Chlorocebus sabaeus ROCK2 Rho-associated protein kinase [A0A0D9R4P6]

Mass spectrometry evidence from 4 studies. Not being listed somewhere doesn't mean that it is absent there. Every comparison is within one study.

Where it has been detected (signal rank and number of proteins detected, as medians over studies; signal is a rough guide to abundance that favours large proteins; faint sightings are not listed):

- Vero E6 cells — #1200 of 5100 (2 studies, 590 to 1800)
- Vero E6 cells (Chlorocebus sabaeus with Severe acute respiratory syndrome coronavirus 2) — #1700 of 4400 (3 studies, 390 to 1800)
- COS-7 cells — #2700 of 7900 (1 study)